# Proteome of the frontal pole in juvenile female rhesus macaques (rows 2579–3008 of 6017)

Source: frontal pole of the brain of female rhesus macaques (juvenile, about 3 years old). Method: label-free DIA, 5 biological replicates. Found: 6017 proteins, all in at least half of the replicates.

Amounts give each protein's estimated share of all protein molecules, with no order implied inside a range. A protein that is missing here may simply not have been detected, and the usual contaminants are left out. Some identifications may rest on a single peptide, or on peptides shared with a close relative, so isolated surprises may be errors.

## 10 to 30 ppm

| id | name |
| --- | --- |
| A0A1D5Q2U9 |  |
| A0A1D5Q3M7 |  |
| A0A1D5Q3N7 |  |
| A0A1D5Q3R0 |  |
| A0A1D5Q4F9 |  |
| A0A1D5Q4Q7 |  |
| A0A1D5Q602 |  |
| A0A1D5Q736 |  |
| A0A1D5Q7D1 |  |
| A0A1D5Q7J2 |  |
| A0A1D5Q7X9 |  |
| A0A1D5Q8U3 |  |
| A0A1D5Q938 |  |
| A0A1D5Q9E7 |  |
| A0A1D5QB71 |  |
| A0A1D5QCP1 |  |
| A0A1D5QE57 |  |
| A0A1D5QFQ1 |  |
| A0A1D5QG28 |  |
| A0A1D5QHP7 |  |
| A0A1D5QKQ0 |  |
| A0A1D5QL47 |  |
| A0A1D5QM52 |  |
| A0A1D5QNC7 |  |
| A0A1D5QS65 |  |
| A0A1D5QZ39 |  |
| A0A1D5QZU9 |  |
| A0A1D5R0K1 |  |
| A0A1D5R0L4 |  |
| A0A1D5R1D3 |  |
| A0A1D5R2V6 |  |
| A0A1D5R708 |  |
| A0A1D5RCT4 |  |
| A0A1D5REH6 |  |
| A0A1D5RFU5 |  |
| A0A1D5RHL4 |  |
| A0A1D5RJA5 |  |
| A0A1D5RJR7 |  |
| A0A1D5RK85 |  |
| A0A1I7Q468 |  |
| A0A1I7Q478 |  |
| ABCB7 | Iron-sulfur clusters transporter ABCB7, mitochondrial |
| ABCB8 | Mitochondrial potassium channel ATP-binding subunit |
| ABCD3 | ATP-binding cassette sub-family D member 3 |
| ABHD11 | sn-1-specific diacylglycerol lipase ABHD11 |
| ABHD12 | Lysophosphatidylserine lipase ABHD12 |
| ABHD6 | Monoacylglycerol lipase ABHD6 |
| ABRAXAS2 | Abraxas 2, BRISC complex subunit |
| ACADS | Short-chain specific acyl-CoA dehydrogenase, mitochondrial |
| ACOX1 | Acyl-coenzyme A oxidase |
| ACSL4 | long-chain-fatty-acid--CoA ligase |
| ACSS3 | Acyl-CoA synthetase short-chain family member 3, mitochondrial |
| ADA | Adenosine deaminase |
| AIMP2 | Aminoacyl tRNA synthase complex-interacting multifunctional protein 2 |
| AKR1A1 | Aldo-keto reductase family 1 member A1 |
| AKT1 | RAC-alpha serine/threonine-protein kinase |
| AKT3 | non-specific serine/threonine protein kinase |
| ALDH3A2 | Aldehyde dehydrogenase |
| ALPL | Alkaline phosphatase |
| ANXA3 | Annexin |
| ANXA4 | Annexin |
| AP3B1 | AP-3 complex subunit beta |
| APRT | Adenine phosphoribosyltransferase |
| ARFGAP2 | ADP-ribosylation factor GTPase-activating protein 2 |
| ARFGEF2 | ADP ribosylation factor guanine nucleotide exchange factor 2 |
| ARFGEF3 | ARFGEF family member 3 |
| ARFIP1 | ADP ribosylation factor interacting protein 1 |
| ARHGAP21 | Rho GTPase-activating protein 21 |
| ARHGAP35 | Rho GTPase-activating protein 35 |
| ARHGEF12 | Rho guanine nucleotide exchange factor 12 |
| ARMC6 | Armadillo repeat-containing protein 6 |
| ARSA | Arylsulfatase A |
| ATG14 | Autophagy related 14 |
| ATL2 | Atlastin GTPase 2 |
| ATP6V1G1 | V-type proton ATPase subunit G |
| BABAM1 | BRISC and BRCA1-A complex member 1 |
| BAI1 | Brain-specific angiogenesis inhibitor 1 |
| BAZ1B | Tyrosine-protein kinase BAZ1B |
| BCAT1 | Branched-chain-amino-acid aminotransferase |
| BGN | Biglycan |
| BOK | Bcl-2-related ovarian killer protein |
| BOLA2 | BolA-like protein 2 |
| BPGM | Phosphoglycerate mutase |
| BPHL | Biphenyl hydrolase like |
| BRAF | non-specific serine/threonine protein kinase |
| BZW1 | Basic leucine zipper and W2 domains 1 |
| C11H12orf57 | Protein C10 |
| C2CD4C | C2 calcium-dependent domain-containing protein 4C |
| CA1 | Carbonic anhydrase |
| CA11 | Carbonic anhydrase-related protein 11 |
| CACNA2D3 | Calcium voltage-gated channel auxiliary subunit alpha2delta 3 |
| CACNB1 | Voltage-dependent L-type calcium channel subunit beta-1 |
| CACNB3 | Voltage-dependent L-type calcium channel subunit beta-3 |
| CACNG8 | Voltage-dependent calcium channel gamma-8 subunit |
| CALD1 | Caldesmon 1 |
| CAMK1 | calcium/calmodulin-dependent protein kinase |
| CAPRIN1 | Caprin-1 isoform 2 |
| CAV1 | Caveolin-1 |
| CAVIN1 | Caveolae associated protein 1 |
| CBARP | CACN subunit beta associated regulatory protein |
| CCDC124 | Coiled-coil domain containing 124 |
| CCDC132 | Coiled-coil domain-containing protein 132 isoform a |
| CCDC136 | Coiled-coil domain containing 136 |
| CCDC25 | Coiled-coil domain-containing protein 25 |
| CD2BP2 | CD2 cytoplasmic tail binding protein 2 |
| CDC5L | Cell division cycle 5-like protein |
| CDH10 | Cadherin-10 |
| CDK18 | cyclin-dependent kinase |
| CES1 | Carboxylic ester hydrolase |
| CLASP1 | CLIP-associating protein 1 |
| CLEC2L | C-type lectin domain family 2 member L |
| CLINT1 | Clathrin interactor 1 |
| CLNS1A | Methylosome subunit pICln |
| CLPB | Mitochondrial disaggregase |
| CLUH | Clustered mitochondria protein homolog |
| CNN2 | Calponin |
| CNTNAP5 | Contactin associated protein family member 5 |
| COA1 | Cytochrome c oxidase assembly factor 1 |
| COL6A3 | Collagen alpha-3(VI) chain isoform 4 |
| COMMD3 | COMM domain-containing protein 3 |
| COMMD5 | COMM domain-containing protein 5 |
| COX3 | Cytochrome c oxidase subunit 3 |
| CPNE4 | Copine-4 |
| CPT1C | Carnitine palmitoyltransferase 1C |
| CRBN | Protein cereblon |
| CRYZL1 | Quinone oxidoreductase-like protein 1 |
| CSNK1G3 | non-specific serine/threonine protein kinase |
| CUL1 | Cullin 1 |
| CYFIP1 | Cytoplasmic FMR1-interacting protein 1 isoform a |
| DAG1 | Dystroglycan 1 |
| DCN | Decorin |
| DDHD2 | DDHD domain containing 2 |
| DDX19A | RNA helicase |
| DGKZ | Diacylglycerol kinase |
| DNAJB6 | DnaJ heat shock protein family (Hsp40) member B6 |
| DOCK4 | Dedicator of cytokinesis protein 4 |
| DOCK9 | Dedicator of cytokinesis 9 |
| DSC2 | Desmocollin 2 |
| ECPAS | Proteasome adapter and scaffold protein ECM29 |
| EDC4 | Enhancer of mRNA-decapping protein 4 |
| EGK_01587 | Serine/threonine-protein kinase MRCK alpha |
| EGK_01892 | Torsin-1A-interacting protein 1 |
| EGK_02132 | Translin-associated protein X |
| EGK_03034 | PRKCA-binding protein |
| EGK_03782 | Sulfite oxidase, mitochondrial |
| EGK_03797 | Coenzyme Q-binding protein COQ10 START domain-containing protein |
| EGK_06136 | Diacylglycerol lipase-alpha |
| EGK_06290 | RRM domain-containing protein |
| EGK_06873 | Adrenal ferredoxin |
| EGK_08045 | Arachidonate 15-lipoxygenase |
| EGK_09053 | RNA binding protein fox-1 homolog 3 |
| EGK_11564 | Inter-alpha-trypsin inhibitor heavy chain 4 |
| EGK_11856 | Methylcrotonoyl-CoA carboxylase subunit alpha, mitochondrial |
| EGK_12043 | RING-box protein 2 |
| EGK_12664 | Double C2-like domain-containing protein |
| EGK_12750 | T-cell immunomodulatory protein |
| EGK_13124 | Mitochondrial inner membrane m-AAA protease component paraplegin |
| EGK_14128 | Zinc finger C3HC-type containing 1 |
| EGK_14658 | E3 ubiquitin-protein ligase PPP1R11 |
| EGK_14775 | (3R)-3-hydroxyacyl-CoA dehydrogenase |
| EGK_16541 | Neurolysin, mitochondrial |
| EGK_16644 | Ras-specific guanine nucleotide-releasing factor 2 |
| EGK_18338 | Tetratricopeptide repeat protein 9A |
| EGK_18912 | DNA-dependent protein kinase catalytic subunit |
| EGK_18995 | Armadillo repeat-containing protein 1 |
| EGK_19349 | Plectin |
| EGK_19734 | Small ribosomal subunit protein bS16m |
| EGK_21421 | Sec1 family domain-containing protein 1 |
| EIF2S2 | Eukaryotic translation initiation factor 2 subunit 2 |
| EIF3I | Eukaryotic translation initiation factor 3 subunit I |
| ELMO1 | Engulfment and cell motility 1 |
| ELMOD1 | ELMO domain containing 1 |
| EMC6 | ER membrane protein complex subunit 6 |
| ENC1 | Ectoderm-neural cortex protein 1 |
| ENTPD2 | Ectonucleoside triphosphate diphosphohydrolase 2 |
| EPHA7 | Ephrin type-A receptor 7 |
| EPHB3 | Ephrin type-B receptor 3 |
| EPHX1 | Epoxide hydrolase |
| EPHX2 | Bifunctional epoxide hydrolase 2 |
| EPM2A | EPM2A glucan phosphatase, laforin |
| ERMN | Ermin |
| EXD2 | Exonuclease 3'-5' domain-containing protein 2 |
| EXOC7 | Exocyst complex component 7 |
| F1D884 | Anti-quaternary epitope monoclonal antibody heavy chain |
| F6QKE9 |  |
| F6QXH9 |  |
| F6T7J4 |  |
| F6TZC2 |  |
| F6UQ65 |  |
| F6V585 |  |
| F6VVC2 |  |
| F6W8T6 |  |
| F6XX70 |  |
| F7A2P7 | 40-kDa huntingtin-associated protein |
| F7BID8 |  |
| F7BM73 |  |
| F7CNH3 |  |
| F7DMD8 |  |
| F7F0H8 |  |
| F7F4P7 |  |
| F7FET2 |  |
| F7FFN3 |  |
| F7FG46 | Thioredoxin domain-containing protein 12 |
| F7GM05 |  |
| F7GP58 |  |
| F7GTZ5 |  |
| F7GVF3 |  |
| F7GVL8 |  |
| F7GXK2 |  |
| F7GZW2 |  |
| F7H2K5 |  |
| F7H6A0 |  |
| F7H9G5 |  |
| F7H9T9 |  |
| F7HBU7 |  |
| F7HC82 |  |
| F7HGX9 |  |
| F7HPF0 |  |
| F7HQJ1 |  |
| F7HRB8 |  |
| FAF1 | Fas associated factor 1 |
| FAM171B | KIAA1946 |
| FECH | Ferrochelatase |
| FGF1 | Multifunctional fusion protein |
| FGGY | FGGY carbohydrate kinase domain containing |
| FKBP3 | peptidylprolyl isomerase |
| FNBP1 | Formin-binding protein 1 |
| FOXRED1 | FAD-dependent oxidoreductase domain-containing protein 1 |
| FRRS1L | Ferric chelate reductase 1 like |
| FTO | Alpha-ketoglutarate-dependent dioxygenase FTO |
| FUBP3 | Far upstream element-binding protein 3 |
| GABRA4 | Gamma-aminobutyric acid type A receptor subunit alpha4 |
| GATM | Glycine amidinotransferase |
| GET1 | Guided entry of tail-anchored proteins factor 1 |
| GET4 | Guided entry of tail-anchored proteins factor 4 |
| GFUS | GDP-L-fucose synthase |
| GIPC1 | GIPC PDZ domain containing family member 1 |
| GM2A | Ganglioside GM2 activator |
| GPC1 | Glypican-1 |
| GPT2 | alanine transaminase |
| GRIN2A | Glutamate receptor |
| GRSF1 | G-rich sequence factor 1 |
| H2AC20 | Histone H2A |
| H9FPV3 |  |
| H9FXU6 |  |
| HARS1 | Histidine--tRNA ligase, cytoplasmic |
| HDHD5 | Haloacid dehalogenase-like hydrolase domain-containing 5 |
| HECW2 | HECT-type E3 ubiquitin transferase |
| HIBADH | 3-hydroxyisobutyrate dehydrogenase |
| HINT2 | Histidine triad nucleotide binding protein 2 |
| HMGCS1 | Hydroxymethylglutaryl-CoA synthase |
| HPDL | 4-hydroxyphenylpyruvate dioxygenase |
| HSD17B6 | 17-beta-hydroxysteroid dehydrogenase type 6 |
| HSPA13 | Heat shock 70 kDa protein 13 |
| ILDR2 | Immunoglobulin like domain containing receptor 2 |
| JAKMIP3 | Janus kinase and microtubule interacting protein 3 |
| JAM2 | Junctional adhesion molecule B |
| KATNAL1 | Multifunctional fusion protein |
| KCNIP4 | Kv channel-interacting protein 4 |
| KCTD8 | Potassium channel tetramerization domain containing 8 |
| KIAA1549 | KIAA1549 |
| KIAA1598 | Shootin-1 |
| KIF3B | Kinesin-like protein |
| KIF5B | Kinesin-like protein |
| KPNA1 | Importin subunit alpha |
| LAMA2 | Laminin subunit alpha-2 |
| LGI3 | Leucine-rich repeat LGI family member 3 |
| LLGL1 | Lethal(2) giant larvae protein homolog 1 |
| LOC695047 | Regulator of solute carriers 1 |
| LOC702046 | Serpin B6 |
| LOC711104 | RNA-binding protein Luc7-like |
| LOC714226 | Uncharacterized protein |
| LOC716188 | Nipsnap homolog 3B |
| LPCAT4 | Lysophosphatidylcholine acyltransferase 4 |
| LRBA | Lipopolysaccharide-responsive and beige-like anchor protein |
| LRRC8A | Volume-regulated anion channel subunit LRRC8A |
| LSM6 | U6 snRNA-associated Sm-like protein LSm6 |
| M6PR | Cation-dependent mannose-6-phosphate receptor |
| MAGOH | Protein mago nashi homolog |
| MARCHF5 | E3 ubiquitin-protein ligase MARCHF5 |
| MBOAT2 | Membrane bound O-acyltransferase domain containing 2 |
| MCAM | Cell surface glycoprotein MUC18 |
| ME2 | Malic enzyme |
| MEAK7 | MTOR-associated protein MEAK7 |
| MECP2 | Methyl-CpG-binding protein 2 |
| MECR | Enoyl-[acyl-carrier-protein] reductase, mitochondrial |
| MIEF1 | Mitochondrial elongation factor 1 |
| MLEC | Malectin |
| MLYCD | Malonyl-CoA decarboxylase, mitochondrial |
| MOCS2 | Molybdopterin synthase sulfur carrier subunit |
| MOXD1 | DBH-like monooxygenase protein 1 |
| MPDU1 | Mannose-P-dolichol utilization defect 1 protein |
| MRPL18 | Large ribosomal subunit protein uL18m |
| MRPL23 | Large ribosomal subunit protein uL23m |
| MRPL37 | Large ribosomal subunit protein mL37 |
| MRPL38 | Large ribosomal subunit protein mL38 |
| MRPS18A | Large ribosomal subunit protein mL66 |
| MRPS27 | Small ribosomal subunit protein mS27 |
| MTMR2 | Phosphatidylinositol-3,5-bisphosphate 3-phosphatase MTMR2 |
| MVD | Diphosphomevalonate decarboxylase |
| MYO1B | Unconventional myosin-Ib |
| NAA15 | N-alpha-acetyltransferase 15, NatA auxiliary subunit |
| NAV1 | Neuron navigator 1 |
| NCLN | Nicalin |
| NCSTN | Nicastrin |
| NENF | Neudesin |
| NF1 | Neurofibromin |
| NOL3 | Nucleolar protein 3 |
| NSDHL | Sterol-4-alpha-carboxylate 3-dehydrogenase, decarboxylating |
| NUBPL | Iron-sulfur cluster transfer protein NUBPL |
| NUCB1 | Nucleobindin-1 |
| NUDT5 | ADP-sugar pyrophosphatase |
| NUDT9 | ADP-ribose pyrophosphatase, mitochondrial |
| NWD2 | NACHT and WD repeat domain-containing protein 2 |
| OSBPL3 | Oxysterol-binding protein |
| OTUD6B | ubiquitinyl hydrolase 1 |
| PAIP1 | Polyadenylate-binding protein-interacting protein 1 |
| PAK2 | non-specific serine/threonine protein kinase |
| PARP1 | Poly [ADP-ribose] polymerase |
| PECR | Peroxisomal trans-2-enoyl-CoA reductase |
| PEX19 | Peroxisomal biogenesis factor 19 |
| PHKB | Phosphorylase b kinase regulatory subunit |
| PLCH1 | Phosphoinositide phospholipase C |
| PLCL2 | Phosphoinositide phospholipase C |
| PLEKHA6 | Pleckstrin homology domain containing A6 |
| PNKD | Probable thioesterase PNKD |
| PNMAL2 | PNMA-like protein 2 |
| PPM1F | Protein phosphatase 1F |
| PPP1R14C | Protein phosphatase 1 regulatory subunit 14 |
| PPP1R1A | Protein phosphatase 1 regulatory subunit 1A |
| PPP6C | Serine/threonine-protein phosphatase |
| PPP6R2 | Protein phosphatase 6 regulatory subunit 2 |
| PRC1 | Vacuolar protein sorting-associated protein 33B |
| PRELP | Prolargin |
| PREX1 | Phosphatidylinositol 3,4,5-trisphosphate-dependent Rac exchanger 1 protein |
| PTCD2 | Pentatricopeptide repeat-containing protein 2, mitochondrial |
| PTPN5 | protein-tyrosine-phosphatase |
| PTRHD1 | peptidyl-tRNA hydrolase |
| Q6IUG3 | glyceraldehyde-3-phosphate dehydrogenase (phosphorylating) |
| QARS1 | Glutamine--tRNA ligase |
| QKI | KH domain-containing RNA-binding protein QKI |
| RAB11FIP5 | Rab11 family-interacting protein 5 |
| RAB19 | Ras-related protein Rab-19 |
| RABGAP1 | Rab GTPase-activating protein 1 |
| RALBP1 | RalA-binding protein 1 |
| RANGAP1 | Ran GTPase-activating protein 1 |
| RAP1A | small monomeric GTPase |
| RAPH1 | Ras association (RalGDS/AF-6) and pleckstrin homology domains 1 |
| RBM25 | RNA-binding protein 25 |
| RBM39 | RNA binding motif protein 39 |
| RBM8A | RNA-binding protein 8A |
| REEP1 | Receptor expression-enhancing protein |
| RLBP1 | Retinaldehyde-binding protein 1 |
| RLTPR | Leucine-rich repeat-containing protein 16C |
| RNF11 | RING finger protein 11 |
| RNMTL1 | RNA methyltransferase-like protein 1 |
| RPA2 | Replication protein A 32 kDa subunit |
| RPS24 | 40S ribosomal protein S24 |
| RPTOR | Regulatory-associated protein of mTOR |
| RTCA | RNA 3'-terminal phosphate cyclase |
| SAP18 | Histone deacetylase complex subunit SAP18 |
| SARS2 | Serine--tRNA ligase, mitochondrial |
| SCLY | Selenocysteine lyase |
| SCYL1 | N-terminal kinase-like protein |
| SCYL2 | SCY1-like protein 2 |
| SEC62 | Translocation protein SEC62 |
| SERINC3 | Serine incorporator 3 |
| SERPINB9 | Serpin B9 |
| SERPINI1 | Neuroserpin |
| SETD7 | Histone-lysine N-methyltransferase SETD7 |
| SHMT2 | Serine hydroxymethyltransferase |
| SHROOM2 | Shroom family member 2 |
| SLC25A20 | Mitochondrial carnitine/acylcarnitine carrier protein |
| SLC25A24 | Mitochondrial adenyl nucleotide antiporter SLC25A24 |
| SLC25A25 | Solute carrier family 25 member 25 |
| SLC25A27 | Mitochondrial uncoupling protein 4 |
| SLC39A10 | Solute carrier family 39 member 10 |
| SLC6A7 | Transporter |
| SMPD3 | Sphingomyelin phosphodiesterase 3 |
| SMYD3 | Histone-lysine N-methyltransferase SMYD3 |
| SNX30 | Sorting nexin-30 |
| SNX6 | Sorting nexin |
| SORBS1 | Sorbin and SH3 domain containing 1 |
| SORD | Sorbitol dehydrogenase |
| SPAG9 | C-Jun-amino-terminal kinase-interacting protein 4 |
| SRGAP2 | SLIT-ROBO Rho GTPase-activating protein 2 |
| SRSF11 | Serine and arginine rich splicing factor 11 |
| SRSF9 | Serine/arginine-rich splicing factor 9 |
| SSRP1 | FACT complex subunit SSRP1 |
| STX17 | Syntaxin-17 |
| STXBP5L | Syntaxin-binding protein 5-like |
| SUCLG2 | Succinate--CoA ligase [GDP-forming] subunit beta, mitochondrial |
| SVOP | Synaptic vesicle 2-related protein |
| SWAP70 | Switch-associated protein 70 |
| SYNGR2 | Synaptogyrin |
| TF | Serotransferrin |
| THEM4 | Acyl-coenzyme A thioesterase THEM4 |
| THTPA | Thiamine-triphosphatase |
| TIAL1 | TIA1 cytotoxic granule associated RNA binding protein like 1 |
| TIMM44 | Mitochondrial import inner membrane translocase subunit TIM44 |
| TJP1 | Zona occludens protein 1 |
| TM9SF2 | Transmembrane 9 superfamily member |
| TM9SF4 | Transmembrane 9 superfamily member |
| TMED7 | TIR domain-containing adapter molecule 2 |
| TMEM121B | Transmembrane protein 121B |
| TMEM178B | Transmembrane protein 178B |
| TMEM35A | Novel acetylcholine receptor chaperone |
| TMUB1 | Transmembrane and ubiquitin-like domain-containing protein 1 |
| TMX1 | Thioredoxin-related transmembrane protein 1 |
| TNPO3 | Transportin-3 |
| TP53RK | non-specific serine/threonine protein kinase |
| TPD52L1 | TPD52 like 1 |
| TRIO | non-specific serine/threonine protein kinase |
| TROVE2 | RNA-binding protein RO60 |
| TSC2 | Tuberin |
| TSPAN9 | Tetraspanin-9 |
| TXN2 | Thioredoxin, mitochondrial |
| UBAP2L | Ubiquitin associated protein 2 like |
| UBE3A | Ubiquitin-protein ligase E3A |
| UBFD1 | Ubiquitin domain-containing protein UBFD1 |
| UBXN4 | UBX domain-containing protein 4 |
| UCHL5 | ubiquitinyl hydrolase 1 |
| UFM1 | Ubiquitin-fold modifier 1 |
| UGGT1 | UDP-glucose ceramide glucosyltransferase-like 1 |
| VPS13A | Vacuolar protein sorting 13 homolog A |
| VPS13C | Vacuolar protein sorting 13 homolog C |
| VPS53 | Vacuolar protein sorting-associated protein 53 homolog |
| VTI1B | Vesicle transport through interaction with t-SNAREs 1B |
| XKR4 | XK-related protein |
| ZNF428 | Zinc finger protein 428 |